Title: Mfge8 (Lactadherin), Rattus norvegicus [P70490]

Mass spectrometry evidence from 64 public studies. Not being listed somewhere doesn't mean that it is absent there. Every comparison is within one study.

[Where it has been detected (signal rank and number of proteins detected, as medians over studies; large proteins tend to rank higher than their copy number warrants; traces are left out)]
- tendon	rank 17 of 220 (1 study)
- C6 cells	rank 110 of 1300 (1 study)
- RCS cells	rank 240 of 3400 (1 study)
- bone marrow mesenchymal stromal cells	rank 350 of 7300 (1 study)
- cardiomyocyte-neuron co-culture	rank 230 of 2500 (1 study)
- glomerulus	rank 370 of 6200 (1 study)
- cardiac fibroblasts	rank 260 of 2800 (1 study)
- cardiomyocytes	rank 360 of 3500 (4 studies, 310 to 780)
- cortical neurons	rank 410 of 3300 (2 studies, 130 to 690)
- bronchoalveolar lavage fluid	rank 260 of 1100 (1 study)
- saliva	rank 180 of 360 (1 study)
- R28 cells	rank 670 of 4200 (1 study)
- atrial cardiomyocytes	rank 770 of 4400 (1 study)
- Sertoli cells	rank 780 of 4400 (1 study)
- primitive heart tube	rank 1200 of 7100 (1 study)
- astrocytes	rank 680 of 2200 (2 studies, 440 to 920)
- urine	rank 650 of 1900 (1 study)
- cerebrospinal fluid	rank 410 of 730 (2 studies, 130 to 690)
- biotube graft	rank 650 of 1600 (1 study)
- lung	rank 1200 of 5100 (3 studies, 1100 to 1200)
- heart	rank 1200 of 4400 (7 studies, 800 to 1800)
- kidney tubules	rank 1400 of 5900 (1 study)
- right atrium	rank 1400 of 5700 (1 study)
- thymus	rank 1300 of 3800 (1 study)
- left atrium	rank 1600 of 5600 (1 study)
- left ventricle	rank 1700 of 5400 (1 study)
- cochlea	rank 1100 of 2000 (1 study)
- heart left ventricle	rank 1400 of 3400 (3 studies, 920 to 1900)
- neurointermediate lobe of pituitary	rank 2200 of 7400 (2 studies, 1500 to 2800)
- right ventricle	rank 1900 of 5300 (1 study)
- heart primordium	rank 2300 of 7200 (1 study)
- skeletal muscle	rank 1600 of 3400 (1 study)
- primary hepatocytes	rank 1400 of 2200 (1 study)
- ovary	rank 1600 of 2400 (1 study)
- oligodendrocyte precursor cells	rank 1900 of 3400 (1 study)
- kidney	rank 2900 of 7300 (3 studies, 2600 to 3100)
- lateral septum	rank 2200 of 3800 (1 study)
- testis	rank 1900 of 2900 (3 studies, 1400 to 2900)
- frontal cortex	rank 3000 of 5800 (2 studies, 2800 to 3300)
- spermatocytes	rank 2600 of 4300 (1 study)
- hippocampus	rank 3600 of 8000 (3 studies, 2100 to 5500)
- submandibular gland	rank 2800 of 4700 (1 study)
- INS-1E cells	rank 4200 of 10000 (1 study)
- medial amygdala	rank 3000 of 4500 (1 study)

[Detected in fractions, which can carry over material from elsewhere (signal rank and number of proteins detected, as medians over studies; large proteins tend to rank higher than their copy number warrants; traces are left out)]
- C6 cells, extracellular vesicles	rank 3 of 140 (1 study)
- C6 cells, culture medium	rank 34 of 630 (1 study)
- L6 myoblasts, membranes	rank 110 of 6200 (1 study)
- cardiomyocytes, membranes and myofilaments	rank 110 of 1500 (1 study)
- neonatal ventricular myocytes, culture medium	rank 170 of 620 (1 study)
- right ventricle, mitochondria	rank 410 of 2500 (1 study)
- cultured neurons, membranes	rank 480 of 2300 (1 study)
- INS-1E cells, nucleus	rank 2400 of 9300 (1 study)

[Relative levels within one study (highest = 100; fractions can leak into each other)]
- lung 100, skeletal muscle 65, testis 31, kidney 25
- microvascular fragment spheroids 100, angiotumoroids 64, tumor cell spheroids 48
- fractions of INS-1E cells: nucleus 100, membranes 45, whole 37, cytoplasm 7

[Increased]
- hypoxia-ischemia with placebo vs sham surgery — right brain hemisphere of postnatal day 7 Wistar rat pups — 2x (n=12)
- 1.5 mg/m3 NM-401 MWCNT vs unexposed, 30 days after exposure — bronchoalveolar lavage fluid of adult female Sprague Dawley rats — 6.9x (n=2)
- nanoceria vs untreated — rat H9c2 myoblast cells — 1.7x (n=3)

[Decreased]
- 100 µM proprotein convertase inhibitor vs DMSO — serum-free culture medium of rat C6 glioma cells — 2.8x (n=3)

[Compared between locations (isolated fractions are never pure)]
- cytoplasm vs total lysate — Rattus norvegicus INS-1E cells — 6.7x lower (n=3)
- nucleus vs total lysate — Rattus norvegicus INS-1E cells — 2.5x higher (n=3)
- kidney vs lung — Rattus norvegicus — 5.2x lower (n=8, technical repeats)
- tubules vs glomeruli, after ex vivo perifusion — Rattus norvegicus — 8.2x lower (n=3)
- lung vs kidney — Rattus norvegicus — 3.8x higher (n=4)
- leg muscle vs kidney — Rattus norvegicus — 2.9x higher (n=4)